## VPS35, Vacuolar protein sorting-associated protein 35, Equus caballus [F6RC09]

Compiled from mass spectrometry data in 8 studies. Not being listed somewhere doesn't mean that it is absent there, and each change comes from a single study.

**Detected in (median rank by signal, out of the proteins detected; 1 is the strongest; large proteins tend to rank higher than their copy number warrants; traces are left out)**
- myofibroblasts; #200 of 3200 (1 study)
- synovial fluid; #180 of 670 (1 study)
- superficial digital flexor tendon; #740 of 4600 (1 study)
- deep digital flexor tendon; #700 of 3900 (1 study)
- common digital extensor tendon; #800 of 3800 (1 study)
- articular cartilage; #800 of 3000 (1 study)
- right atrium; #960 of 3900 (2 studies, 940 to 990)
- left ventricle; #990 of 3600 (2 studies, 870 to 1100)
- left atrium; #940 of 3100 (3 studies, 920 to 1400)
- endometrium; #770 of 2000 (1 study)
- right ventricle; #1200 of 4600 (1 study)